Persistent organic pollutants in a human serum reference material (NIST SRM 1957) measured by GC-HRMS

SRM 1957 is a pooled, non-fortified human serum issued by NIST as a reference material for measuring organic contaminants. Serum aliquots were acidified and extracted in a single step with hexane and ethyl acetate. The extracts were then analysed by gas chromatography with high-resolution Orbitrap mass spectrometry using electron ionization. The compounds listed are legacy organochlorine pesticides, polychlorinated biphenyls (PCBs) and polybrominated diphenyl ether (PBDE) flame retardants that persist and accumulate in human fat and blood.

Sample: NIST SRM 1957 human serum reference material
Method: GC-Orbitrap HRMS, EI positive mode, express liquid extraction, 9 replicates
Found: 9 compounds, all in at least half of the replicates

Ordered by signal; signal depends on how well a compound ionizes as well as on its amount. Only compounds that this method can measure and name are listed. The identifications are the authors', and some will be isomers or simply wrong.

1. p,p'-DDE
2. PBDE 47
3. Hexachlorobenzene
4. PCB 153 | seen in 8 of 9
5. trans-Nonachlor
6. PCB 180
7. beta-HCH | seen in 7 of 9
8. PCB 138
9. PBDE 100 | seen in 7 of 9

p,p'-DDE, the long-lived breakdown product of the insecticide DDT, leads the list. Because these are instrument intensities and each compound responds differently to ionization, the ranking across chemical classes is only a rough guide to their relative concentrations.